**dhodh (Dihydroorotate dehydrogenase (quinone), mitochondrial), Danio rerio**

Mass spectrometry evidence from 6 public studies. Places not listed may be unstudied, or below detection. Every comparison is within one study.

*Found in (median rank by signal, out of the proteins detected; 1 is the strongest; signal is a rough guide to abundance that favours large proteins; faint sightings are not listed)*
  PAC2 cells [rank 830 of 6400 (1 study)]
  liver [rank 1100 of 5200 (1 study)]
  ventricle [rank 1500 of 5000 (1 study)]
  atrium [rank 1700 of 5300 (1 study)]
  larva [rank 2600 of 6000 (1 study)]
  larval trunk [rank 3100 of 5700 (1 study)]
  sperm [rank 3200 of 4700 (1 study)]